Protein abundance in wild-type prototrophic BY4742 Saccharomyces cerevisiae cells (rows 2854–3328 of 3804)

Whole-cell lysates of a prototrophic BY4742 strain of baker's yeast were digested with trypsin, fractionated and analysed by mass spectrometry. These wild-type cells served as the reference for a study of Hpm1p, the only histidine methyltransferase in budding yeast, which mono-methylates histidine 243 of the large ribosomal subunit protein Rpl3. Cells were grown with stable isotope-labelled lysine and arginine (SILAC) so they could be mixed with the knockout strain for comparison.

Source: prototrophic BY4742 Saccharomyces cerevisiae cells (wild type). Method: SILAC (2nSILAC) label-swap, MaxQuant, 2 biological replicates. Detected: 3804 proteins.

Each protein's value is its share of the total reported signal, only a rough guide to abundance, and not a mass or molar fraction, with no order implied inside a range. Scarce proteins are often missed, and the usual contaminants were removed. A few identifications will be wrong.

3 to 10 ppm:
* ACF4
* ADD37
* ADD66
* ADR1
* AFT1
* AIM18
* AIM22
* AIM46
* AIR1
* ALG13
* ALG6
* ANR2
* ARH1
* ASI2
* AST2
* ATG20
* ATG26
* ATM1
* ATP19
* ATX1
* AVT3
* BCK1
* BEM4
* BIG1
* BOL3
* BRN1
* BUD32
* BUD7
* BYE1
* CAF120
* CCW12
* CDC123
* CDC16
* CDC23
* CDC4
* CDC50
* CIN8
* CMR1
* CNE1
* COA4
* COA6
* COQ6
* COS9
* COX11
* COX13
* COX17
* CRM2
* CRT10
* CSG2
* CSM1
* CTF8
* CTI6
* CTS2
* CTT1
* CWC25
* CWC27
* DAD2
* DAL81
* DAS1
* DAS2
* DEG1
* DEP1
* DMA1
* DPB3
* DSS4
* DTD1
* DUS4
* EBS1
* ECM2
* EGT2
* EMA19
* EMC3
* ENT4
* ENT5
* ERP3
* ETP1
* EXG2
* FAF1
* FBP26
* FKH2
* FMN1
* FMP25
* FTH1
* FYV7
* GAB1
* GCN5
* GCR2
* GEF1
* GLC3
* GLN3
* GPI13
* GRX6
* GUT2
* GYP1
* HCS1
* HDA2
* HEM25
* HEM4
* HFI1
* HOT1
* HPM1
* HSK3
* HSP26
* HUL5
* ICP55
* IES6
* IMO32
* INA17
* INP51
* IRA2
* IRC20
* IRC25
* IRC5
* IRE1
* JJJ3
* JNM1
* KCC4
* KIN28
* KTR7
* LAM5
* LDO16
* MAG1
* MAG2
* MAK3
* MDM35
* MED1
* MED4
* MED6
* MET4
* MGM1
* MGR2
* MHR1
* MIG1
* MIX14
* MMS1
* MPE1
* MPH1
* MRPL28
* MRPL32
* MRPL9
* MSC2
* MSH3
* MSI1
* MSL1
* MSL5
* MSY1
* MTC2
* MTR10
* MUD2
* NAF1
* NAM9
* NCB2
* NGG1
* NHA1
* NNF1
* NOP19
* NPR2
* OPY2
* ORC1
* ORC6
* OST2
* OST5
* PET123
* PET127
* PEX11
* PEX13
* PEX3
* PHO2
* PIF1
* PMT7
* POF1
* PPH21
* PPM1
* PRK1
* PRM8/PRM9
* PRP2
* PRP21
* PRP40
* PRP45
* PRY3
* PSY4
* PUF2
* RAD30
* RAD9
* RAM1
* RAX2
* RHB1
* RIM2
* RMD1
* RMD8
* RME1
* ROD1
* RQT4
* RRF1
* RTG1
* RTT101
* RXT2
* SAC3
* SAT4
* SDH4
* SEC59
* SKI6
* SLF1
* SLU7
* SMX3
* SNA4
* SNF5
* SNF6
* SNP1
* SNU56
* SPE4
* SPT3
* SRB5
* SRB6
* SRS2
* SSU72
* STE13
* SUS1
* SWI5
* SYF2
* TAD3
* TAF11
* TAF7
* TEA1
* TEX1
* TFB1
* TFC3
* TFC4
* TFC6
* TFS1
* THP2
* TPT1
* TRI1
* TRP1
* TRR2
* TRS130
* TRS23
* TUB4
* TUS1
* TY2A-DR3
* UBP13
* UBX3
* ULS1
* UNG1
* URK1
* VAC7
* VHC1
* VPS16
* VPS34
* VPS54
* VPS64
* VPS8
* YAF9
* YCR043C
* YDL180W
* YDR222W
* YDR514C
* YFR018C
* YGR126W
* YGR283C
* YIP5
* YJL049W
* YKL069W
* YLR126C
* YLR345W
* YML119W
* YNL193W
* YNL320W
* YOR022C
* YOR111W
* YOR238W
* YOR296W
* YTA6
* ZDS2
* ZRT3

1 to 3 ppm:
* AFG1
* AIM10
* ALT2
* ALY1
* APC1
* ARL3
* ASH1
* ASI1
* ATE1
* ATG17
* ATG18
* AXL1
* BCS1
* BMT2
* BRR1
* BTS1
* CAC2
* CAK1
* CBP6
* CCH1
* CEF1
* CFT2
* CIN2
* COG1
* COQ11
* COX19
* COX23
* CPD1
* CPR2
* CPR4
* CSE2
* CTO1
* CUS2
* DAP1
* DAT1
* DCK1
* DCR2
* DFR1
* DGA1
* DIA1
* DOT1
* DRN1
* DSN1
* ECM22
* ESA1
* ESBP6
* ESL2
* FAR1
* FAU1
* FDO1
* FKH1
* FLC1
* FRK1
* FYV6
* FZF1
* GDB1
* GDS1
* GMH1
* GPI10
* GRX8
* GZF3
* HAL9
* HBT1
* HIT1
* HNT2
* HOS2
* HPC2
* HST1
* HTB1
* HUB1
* IBD2
* IMG2
* IRC21
* ISU2
* KEI1
* KRE9
* LCB5
* LEA1
* LEU3
* LMO1
* LOT6
* LRS4
* LYP1
* LYS14
* MAK10
* MCM1
* MDM10
* MDV1
* MED11
* MET10
* MIL1
* MKS1
* MPS3
* MPT5
* MRPL19
* MRPL33
* MRPL36
* MRPS28
* MSH1
* MSN1
* MSN4
* MSP1
* MTF1
* MTF2
* MVB12
* NMD2
* NNR1
* NSE1
* NUP42
* OCA4
* OPI10
* ORC4
* PDP3
* PDR1
* PEF1
* PET117
* PEX1
* PEX22
* PFS2
* PMT3
* POA1
* POL32
* POP6
* PRP9
* PSD2
* PSH1
* PXP1
* RAD10
* RAV2
* RBD2
* RGP1
* RIM11
* RIM20
* RKM3
* RKM5
* RPN14
* RSA1
* RSM22
* RSM27
* RTC1
* RUB1
* SAY1
* SCC2
* SCO1
* SEC39
* SFP1
* SIR3
* SIW14
* SKP2
* SLS1
* SMC6
* SNG1
* SPC25
* SRB7
* SRL2
* SSU1
* STB1
* STB4
* STE11
* STP22
* STR3
* SWD1
* SWR1
* TAF3
* TAF8
* TES1
* TFB4
* THI6
* TLG2
* TMN3
* TNA1
* TPO4
* TPO5
* TRS20
* TRS65
* TVP23
* VFA1
* VID28
* VIR1
* VPS15
* VPS24
* VPS25
* WAR1
* YBR238C
* YBR242W
* YCH1
* YDR239C
* YDR415C
* YEL043W
* YGL114W
* YGR122W
* YHR138C
* YMR090W
* YMR253C
* YNL058C
* YNR048W
* YOL075C
* YPL067C
* YPL150W
* YSC83